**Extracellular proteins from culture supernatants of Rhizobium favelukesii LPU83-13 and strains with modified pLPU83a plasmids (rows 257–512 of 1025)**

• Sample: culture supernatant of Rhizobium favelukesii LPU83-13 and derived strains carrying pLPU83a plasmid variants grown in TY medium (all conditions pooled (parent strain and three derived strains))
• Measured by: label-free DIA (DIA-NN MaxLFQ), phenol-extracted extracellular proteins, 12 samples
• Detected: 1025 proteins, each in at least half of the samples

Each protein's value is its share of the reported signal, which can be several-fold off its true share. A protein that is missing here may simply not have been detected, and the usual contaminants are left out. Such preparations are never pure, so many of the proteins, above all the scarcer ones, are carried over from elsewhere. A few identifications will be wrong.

Rank,Gene name,Accession,Description,Amount (ppm),Seen in
257,secB,W6R2X5,Protein-export protein SecB,260,12/12
258,LPU83_1793,W6RFM0,Putative substrate-binding component of ABC transporter,260,12/12
259,tkt,W6RXW7,Transketolase,260,12/12
260,LPU83_1212,W6RR47,DUF930 domain-containing protein,260,12/12
261,pgi,W6RPH3,Glucose-6-phosphate isomerase,260,12/12
262,infA,W6RQ19,Translation initiation factor IF-1,260,12/12
263,rplB,W6R8L2,50S ribosomal protein L2,250,12/12
264,ampS,W6R4Z5,Putative aminopeptidase protein,250,12/12
265,leuB,W6RH86,3-isopropylmalate dehydrogenase,250,12/12
266,PNAE,W6RUN7,Polyneuridine-aldehyde esterase,250,12/12
267,rplC,W6RSG3,50S ribosomal protein L3,250,12/12
268,rplF,W6RSH9,50S ribosomal protein L6,240,12/12
269,LPU83_3846,W6RKT3,Putative conserved protein,240,12/12
270,ssuA,W6R9B2,Putative aliphatic sulfonate substrate binding component of ABC transporter,240,12/12
271,rpsC,W6R7I6,30S ribosomal protein S3,240,12/12
272,LPU83_pLPU83d_1707,W6RPV5,Putative substrate-binding component of ABC transporter,240,12/12
273,fabD,W6RRP1,Malonyl CoA-acyl carrier protein transacylase,230,12/12
274,LPU83_2895,W6RWA3,Inter-alpha-trypsin inhibitor heavy chain H3 Inter-alpha-inhibitor heavy chain 3,230,12/12
275,LPU83_0511,W6R5F8,Putative conserved protein,230,12/12
276,LPU83_2411,W6RA03,Phospholipase,230,12/12
277,LPU83_0203,W6R3G5,Peptide ABC transporter substrate-binding protein,230,12/12
278,valS,W6RTB0,Valine--tRNA ligase,230,12/12
279,LPU83_pLPU83d_1723,W6RWW5,Uncharacterized protein,230,12/12
280,rpsT,W6R482,30S ribosomal protein S20,230,12/12
281,LPU83_2225,W6R9D5,Putative OmpA/MotB domain protein,230,12/12
282,exoF,W6RF10,Exopolysaccharide production protein exoF,220,12/12
283,rpsA,W6R4F1,30S ribosomal protein S1,220,12/12
284,rplT,W6RNY3,50S ribosomal protein L20,220,12/12
285,dnaN,W6R6P9,Beta sliding clamp,220,12/12
286,rplW,W6REZ5,50S ribosomal protein L23,220,12/12
287,LPU83_pLPU83d_1816,W6SAM1,Cupin 2 conserved barrel domain-containing protein,220,12/12
288,metG,W6RCV3,Methionine--tRNA ligase,220,12/12
289,asd,W6RHF8,Aspartate-semialdehyde dehydrogenase,220,12/12
290,LPU83_3171,W6RX26,Multidrug resistance protein mdtA Multidrug transporter mdtA,210,12/12
291,LPU83_pLPU83d_1291,W6S955,"ABC-type sugar transport system, periplasmic component",210,12/12
292,galM,W6RH63,Aldose 1-epimerase,210,11/12
293,rplE,W6RF03,50S ribosomal protein L5,210,12/12
294,ppiD1,W6RB68,Parvulin-like PPIase,210,12/12
295,argI,W6RZ31,Arginase,210,12/12
296,LPU83_3909,W6RGR7,Putative conserved protein,210,12/12
297,SPY3,W6RD90,Putative UDP-N-acetylglucosamine-peptide N-acetylglucosaminyltransferase SPINDLY,210,12/12
298,argG,W6RGV3,Argininosuccinate synthase,210,12/12
299,rimP,W6RAS9,Ribosome maturation factor RimP,210,12/12
300,LPU83_1088,W6R753,2-haloacid dehalogenase,210,12/12
301,pyk,W6RFQ1,Pyruvate kinase,210,12/12
302,trxA3,W6RZE3,Putative thioredoxin,210,12/12
303,adh,W6RHQ2,Alcohol dehydrogenase (NADP+) protein,210,12/12
304,aatA,W6RCG8,Aminotransferase,200,12/12
305,LPU83_2240,W6R9F3,Putative conserved protein,200,12/12
306,bioA3,W6REB2,Beta-alanine-pyruvate transaminase,200,12/12
307,atpD,W6RZ42,ATP synthase subunit beta,200,12/12
308,LPU83_pLPU83d_1796,W6SAK2,"ABC-type sugar transport system, periplasmic component",200,12/12
309,LPU83_2459,W6RB97,Putative binding protein BMEII0691,200,12/12
310,LPU83_3442,W6RXU5,Probable transcriptional regulatory protein LPU83_3442,200,12/12
311,LPU83_1063,W6R726,"Putative formaldehyde dehydrogenase, glutathione-independent",200,12/12
312,upp,W6R668,Uracil phosphoribosyltransferase,200,12/12
313,rpsB,W6RD39,30S ribosomal protein S2,190,12/12
314,trpA,W6RAN4,Tryptophan synthase alpha chain,190,12/12
315,thuA,W6RCB2,ThuA-like domain-containing protein,190,12/12
316,rpsQ,W6RA46,30S ribosomal protein S17,190,12/12
317,mexE,W6REZ8,Multidrug resistance protein mdtA Multidrug transporter mdtA,190,12/12
318,LPU83_3881,W6RE16,Putative conserved protein,190,12/12
319,rplA,W6R8J8,50S ribosomal protein L1,190,12/12
320,ilvE,W6RWB1,Branched-chain-amino-acid aminotransferase,190,12/12
321,pfp,W6RVX2,Pyrophosphate--fructose 6-phosphate 1-phosphotransferase,190,12/12
322,mdh1,W6RAZ8,Iron-containing alcohol dehydrogenase,180,12/12
323,rplU,W6REQ9,50S ribosomal protein L21,180,12/12
324,LPU83_1065,W6RQQ9,Putative zinc ABC transporter,180,12/12
325,LPU83_pLPU83d_0778,W6RTS1,"ABC-type sugar transport system, periplasmic component",180,12/12
326,rcaC,W6RRC2,Protein rcaC,180,12/12
327,LPU83_0016,W6R2Y3,"Bifunctional 2-hydroxyhepta-2,4-diene-1,7-dioate isomerase/5-carboxymethyl-2-oxo-hex-3-ene-1, 7-dioatedecarboxylase",180,12/12
328,pgm,W6RK22,Phosphoglucomutase,180,12/12
329,SPY1,W6RCZ2,Putative UDP-N-acetylglucosamine-peptide N-acetylglucosaminyltransferase SPINDLY EgSPY,180,12/12
330,LPU83_2402,W6RH51,Uncharacterized protein,180,12/12
331,LPU83_3018,W6RCT5,Glycoside hydrolase family 42 N-terminal domain-containing protein,180,12/12
332,LPU83_2016,W6RG45,Putative phage major head protein,180,12/12
333,rpmD,W6R8M5,50S ribosomal protein L30,180,12/12
334,comL,W6RDI6,Outer membrane protein assembly factor BamD,170,12/12
335,LPU83_2594,W6RHK5,DUF3126 family protein,170,12/12
336,lpdA,W6RE41,Dihydrolipoyl dehydrogenase,170,12/12
337,rpsN,W6R8M0,30S ribosomal protein S14,170,12/12
338,LPU83_pLPU83d_0725,W6RPJ9,Putative oligopeptide ABC transporter substrate-binding protein,170,12/12
339,LPU83_3997,W6RL29,"2,5-diketo-D-gluconate reductase",170,12/12
340,LPU83_pLPU83d_0095,W6S5G0,Esterase/lipase,170,12/12
341,pdhB,W6RHG8,Pyruvate dehydrogenase E1 component subunit beta,170,12/12
342,yedY,W6R8N4,Protein-methionine-sulfoxide reductase catalytic subunit MsrP,170,12/12
343,adk,W6R7K4,Adenylate kinase,170,12/12
344,glk,W6R3R4,Glucokinase,170,12/12
345,LPU83_1502,W6R8D7,Secreted protein,170,12/12
346,tesA,W6RE92,Acyl-CoA thioesterase protein,170,12/12
347,purA,W6RX90,Adenylosuccinate synthetase,170,12/12
348,cysK,W6R6Q7,cysteine synthase,160,12/12
349,LPU83_4064,W6RFR2,Putative metalloprotease protein,160,12/12
350,gst7,W6R7U4,Glutathione S-transferase,160,12/12
351,LPU83_3695,W6RKB8,Polyketide cyclase,160,12/12
352,glnH,W6S9V8,Membrane-bound lytic murein transglycosylase F Murein lyase F,160,12/12
353,gabT,W6RAV0,4-aminobutyrate aminotransferase,160,12/12
354,phbA,W6RLA1,Acetyl-CoA C-acetyltransferase,160,12/12
355,fabF,W6R837,3-oxoacyl-[acyl-carrier-protein] synthase 2,160,12/12
356,rocD,W6RE20,ornithine aminotransferase,160,12/12
357,clpP1,W6RF41,ATP-dependent Clp protease proteolytic subunit,160,12/12
358,LPU83_pLPU83b_0269,W6RHH1,Uncharacterized protein,160,12/12
359,trpE,W6RWH3,Anthranilate synthase,160,12/12
360,thrB,W6RQQ4,Homoserine kinase,150,11/12
361,argB,W6R5G3,Acetylglutamate kinase,150,12/12
362,LPU83_2139,W6RU16,"6-phosphogluconate dehydrogenase, decarboxylating",150,12/12
363,iolE,W6R7V9,Inosose dehydratase,150,12/12
364,purS,W6RCE8,Phosphoribosylformylglycinamidine synthase subunit PurS,150,12/12
365,nerA,W6RCF8,N-ethylmaleimide reductase,150,12/12
366,fabI,W6RQN3,Enoyl-[acyl-carrier-protein] reductase,150,12/12
367,LPU83_1871,W6RFT2,Putative conserved protein,150,12/12
368,rpsE,W6RF05,30S ribosomal protein S5,150,12/12
369,rplX,W6R7J2,50S ribosomal protein L24,150,12/12
370,LPU83_pLPU83d_0399,W6RNI3,Short-chain dehydrogenase/reductase SDR,150,12/12
371,fabI1,W6R5Z0,Enoyl-[acyl-carrier-protein] reductase,150,12/12
372,aglA1,W6RQ84,Alpha-glucosidase,150,12/12
373,fdx,W6RUF8,"Electron transfer protein 1, mitochondrial",150,12/12
374,rplI,W6R9K8,50S ribosomal protein L9,150,12/12
375,mrcA,W6R7B3,Penicillin-binding protein 1A,150,12/12
376,LPU83_0249,W6R3Q3,Secreted protein,150,12/12
377,LPU83_2114,W6RTY9,"Putative amino acid ABC transporter, substrate-binding protein",150,12/12
378,cspA3,W6RPH0,Putative cold shock protein y4cH,150,12/12
379,LPU83_3583,W6RY59,Iron(III) transport system substrate-binding protein,150,12/12
380,LPU83_pLPU83d_0203,W6RLA5,Large extracellular alpha-helical protein,140,12/12
381,LPU83_1011,W6R5X4,"D-2-hydroxyglutarate dehydrogenase, mitochondrial",140,12/12
382,lepB,W6R9G2,Signal peptidase I,140,12/12
383,LPU83_pLPU83d_1247,W6RNF3,Alginate lyase domain-containing protein,140,12/12
384,eda,W6RK71,2-dehydro-3-deoxyphosphogluconate aldolase / 4-hydroxy-2-oxoglutarate aldolase,140,12/12
385,gltX1,W6REP3,Glutamate--tRNA ligase,140,12/12
386,pgk,W6RCW5,Phosphoglycerate kinase,140,12/12
387,phyR,W6RD64,Phyllosphere-induced regulator phyR,140,12/12
388,nusA,W6R4C8,Transcription termination/antitermination protein NusA,140,12/12
389,LPU83_1756,W6RT21,UPF0173 metal-dependent hydrolase LPU83_1756,140,12/12
390,rplM,W6RSN5,50S ribosomal protein L13,140,12/12
391,thrS,W6R9Z6,Threonine--tRNA ligase,140,12/12
392,LPU83_3544,W6RJX7,5'-nucleotidase,140,12/12
393,LPU83_pLPU83b_0230,W6RMR8,Nitrate/sulfonate/bicarbonate ABC transporter periplasmic components-like protein,140,12/12
394,nusG,W6R7G3,Transcription termination/antitermination protein NusG,140,12/12
395,LPU83_0053,W6R444,Putative conserved protein,140,12/12
396,dcp,W6RGU8,Peptidyl-dipeptidase Dcp,140,12/12
397,PRP2,W6RDZ0,Repetitive proline-rich cell wall protein 2,140,12/12
398,LPU83_pLPU83c_0678,W6RLX0,Spermidine/putrescine-binding periplasmic protein SPBP,140,12/12
399,galE3,W6RA21,NAD-dependent epimerase/dehydratase,140,12/12
400,dsb,W6RH88,UPF0413 protein,140,8/12
401,LPU83_pLPU83d_1939,W6RRH6,Putative secreted protein,140,12/12
402,gpt,W6RT63,Xanthine-guanine phosphoribosyltransferase,140,12/12
403,LPU83_0793,W6RQ54,Flagellar protein,140,12/12
404,hbdA,W6RF40,3-hydroxybutyryl-CoA dehydrogenase,130,12/12
405,LPU83_4025,W6RH16,"Putative oligopeptide ABC transporter, substrate-binding protein",130,12/12
406,CMO,W6R8I3,"Choline monooxygenase, chloroplastic",130,12/12
407,LPU83_1134,W6RDN9,Dipeptidyl peptidase 8,130,12/12
408,LPU83_2074,W6RTU4,Dimethylglycine dehydrogenase,130,12/12
409,LPU83_3291,W6RXJ1,Secreted protein,130,12/12
410,LPU83_pLPU83c_0726,W6RR03,Secreted protein,130,12/12
411,hslU,W6R5R0,ATP-dependent protease ATPase subunit HslU,130,12/12
412,sufC,W6RAY9,Phosphate import ATP-binding protein pstB,130,12/12
413,proS,W6RF66,Proline--tRNA ligase,130,12/12
414,rplN,W6RSH3,50S ribosomal protein L14,130,12/12
415,aroA,W6R8G2,3-phosphoshikimate 1-carboxyvinyltransferase,130,12/12
416,dksA,W6RCC0,RNA polymerase-binding transcription factor DksA,130,12/12
417,rph,W6R596,Ribonuclease PH,130,12/12
418,carB,W6RIB6,Carbamoyl-phosphate synthase large chain,130,12/12
419,LPU83_3273,W6RJ84,Lectin,130,12/12
420,LPU83_3612,W6RFY8,DUF992 domain-containing protein,130,12/12
421,gatB,W6RAV2,Aspartyl/glutamyl-tRNA(Asn/Gln) amidotransferase subunit B,130,12/12
422,rpsD,W6RGV9,30S ribosomal protein S4,120,12/12
423,LPU83_1475,W6REQ0,Lipoprotein SmpA/OmlA domain-containing protein,120,12/12
424,LPU83_0951,W6R5S5,Uncharacterized protein,120,12/12
425,LPU83_3213,W6RJ02,Histidine phosphotransferase ChpT,120,12/12
426,tme,W6RBT5,Malic enzyme,120,6/12
427,gloB,W6RGL0,Hydroxyacylglutathione hydrolase,120,12/12
428,ssdH,W6RI51,Aldehyde dehydrogenase domain-containing protein,120,12/12
429,cysB,W6R9B0,Cysteine synthase A,120,12/12
430,LPU83_3777,W6RGF3,Putative ErfK/YbiS/YhnG oxidoreductase,120,12/12
431,cpaB,W6R3I2,Pilus assembly protein,120,12/12
432,LPU83_1024,W6R8J3,Secreted protein,120,12/12
433,thrA,W6RB90,Homoserine dehydrogenase,120,12/12
434,LPU83_pLPU83b_0105,W6RH19,"ABC-type sugar transport system, periplasmic component",120,12/12
435,LPU83_pLPU83b_0172,W6RG07,Putative peptide ABC transporter periplasmic-binding protein y4tO,120,12/12
436,thiE1,W6RE47,Thiamine-phosphate pyrophosphorylase,120,12/12
437,LPU83_3644,W6RDD0,Inner membrane protein yebE,120,12/12
438,rpmE,W6RE35,50S ribosomal protein L31,120,12/12
439,omp5,W6RKX8,Outer membrane lipoprotein omp19 homolog,120,12/12
440,LPU83_pLPU83d_0522,W6RSZ0,Extracellular solute-binding protein,120,12/12
441,LPU83_pLPU83d_1905,W6RSX7,Dihydroxyacid dehydratase/phosphogluconate dehydratase,120,12/12
442,LPU83_2897,W6RIC9,Glucose/Sorbosone dehydrogenase domain-containing protein,120,12/12
443,LPU83_0323,W6RNZ0,Oxidoreductase protein,120,12/12
444,folD,W6RQ81,Bifunctional protein FolD,120,12/12
445,dapD,W6R4E2,"2,3,4,5-tetrahydropyridine-2,6-dicarboxylate N-succinyltransferase",120,12/12
446,xylA,W6RG46,Xylose isomerase,120,12/12
447,ohr1,W6R7A4,Organic hydroperoxide resistance protein-like,120,12/12
448,argH,W6RDW9,Argininosuccinate lyase,120,12/12
449,guaA3,W6R417,GMP synthase [glutamine-hydrolyzing],120,12/12
450,rpsS,W6RA41,30S ribosomal protein S19,110,12/12
451,ptrB,W6R905,Oligopeptidase B,110,12/12
452,LPU83_1944,W6RFY7,Putative conserved protein,110,12/12
453,gpsA,W6RE58,Glycerol-3-phosphate dehydrogenase,110,7/12
454,hflK,W6RAN5,Protein HflK,110,6/12
455,atpA,W6RKW5,ATP synthase subunit alpha,110,12/12
456,fumC,W6RUA7,Fumarate hydratase class II,110,12/12
457,aat3,W6R9J6,Aminotransferase,110,12/12
458,LPU83_0105,W6RNG5,Putative conserved protein,110,12/12
459,rpsM,W6RF11,30S ribosomal protein S13,110,12/12
460,LPU83_4166,W6RHE5,Putative conserved protein,110,12/12
461,prsA,W6RE42,Ribose-phosphate pyrophosphokinase,110,12/12
462,trpB,W6R2Y8,Tryptophan synthase beta chain,110,12/12
463,LPU83_pLPU83d_0358,W6RLN4,DUF995 domain-containing protein,110,12/12
464,glgC,W6RY67,Glucose-1-phosphate adenylyltransferase,110,12/12
465,ileS,W6R8B2,Isoleucine--tRNA ligase,110,12/12
466,LPU83_1403,W6RRP8,UPF0701 protein,110,11/12
467,rpsK,W6R8M9,30S ribosomal protein S11,110,12/12
468,rplK,W6REY0,50S ribosomal protein L11,110,12/12
469,LPU83_pLPU83d_1369,W6RPQ7,Uncharacterized protein,110,12/12
470,rpsF,W6REH1,30S ribosomal protein S6,110,12/12
471,ribE,W6RRX3,Riboflavin synthase alpha chain,110,12/12
472,aroG,W6RGQ9,Phospho-2-dehydro-3-deoxyheptonate aldolase,110,12/12
473,celC,W6RFA4,cellulase,110,12/12
474,rplP,W6REZ9,50S ribosomal protein L16,110,12/12
475,zwf1,W6RQ86,Glucose-6-phosphate 1-dehydrogenase,100,12/12
476,etfA,W6RKQ7,Electron transfer flavoprotein subunit alpha,100,12/12
477,LPU83_3607,W6RFY2,Cold shock protein cspA,100,12/12
478,gguC,W6REG7,GguC protein,100,12/12
479,LPU83_1357,W6R9H8,TIGR02301 family protein,100,12/12
480,gcvP,W6RH06,Glycine dehydrogenase (decarboxylating),100,12/12
481,ettA,W6RVY7,Energy-dependent translational throttle protein EttA,100,12/12
482,LPU83_2859,W6RDY9,GatB/YqeY domain-containing protein,100,12/12
483,LPU83_0515,W6RBX2,Putative carboxyphosphonoenolpyruvate phosphonomutase protein,100,12/12
484,purL,W6RGW4,Phosphoribosylformylglycinamidine synthase subunit PurL,99,12/12
485,LPU83_0961,W6R5T5,Eukaryotic peptide chain release factor GTP-binding subunit ERF2,99,12/12
486,rpsO,W6R5Y6,30S ribosomal protein S15,98,12/12
487,cobW1,W6RTZ5,Cobalamin biosynthesis protein CobW,98,12/12
488,LPU83_pLPU83c_0709,W6S4P5,Sulfonate/nitrate/taurine transport system substrate-binding protein,98,11/12
489,pdhC,W6RAC1,Acetyltransferase component of pyruvate dehydrogenase complex,97,9/12
490,rpsP,W6RL22,30S ribosomal protein S16,97,12/12
491,dht,W6RES9,Dihydropyrimidinase,97,11/12
492,LPU83_2284,W6RUH5,Secreted protein,96,12/12
493,hisZ,W6R8A2,ATP phosphoribosyltransferase regulatory subunit,96,11/12
494,LPU83_pLPU83d_0805,W6RPS5,Alpha/beta hydrolase fold protein,95,12/12
495,LPU83_0252,W6R6D4,Putative hydroxyacid dehydrogenase protein,95,12/12
496,gltB1,W6RX08,Glutamate synthase (NADPH/NADH) small chain,95,9/12
497,glmS1,W6RH84,Glutamine--fructose-6-phosphate aminotransferase [isomerizing],95,12/12
498,pgl,W6R824,6-phosphogluconolactonase,95,12/12
499,LPU83_1943,W6R8M1,Putative conserved protein,95,12/12
500,LPU83_3999,W6RGZ3,Putative two-component response regulator protein,94,12/12
501,guaD,W6RIL7,Guanine deaminase,94,8/12
502,cobS3,W6RGL9,Cobaltochelatase,94,12/12
503,LPU83_2955,W6RWE9,Transmembrane protein,94,12/12
504,alh-9,W6RJS3,aldehyde dehydrogenase (NAD(+)),94,12/12
505,LPU83_3183,W6RIY0,DUF2147 domain-containing protein,94,12/12
506,phnA,W6R6B1,Phosphonoacetate hydrolase,93,12/12
507,cpo1,W6RFL7,Non-heme chloroperoxidase,92,12/12
508,adhC,W6RH22,S-(hydroxymethyl)glutathione dehydrogenase,92,12/12
509,rpmA,W6RZS3,50S ribosomal protein L27,92,12/12
510,ald,W6R9A5,Alanine dehydrogenase,92,12/12
511,LPU83_2305,W6R9R1,Lipoprotein,90,12/12
512,sucB,W6RZ51,Dihydrolipoyllysine-residue succinyltransferase component of 2-oxoglutarate dehydrogenase complex,90,12/12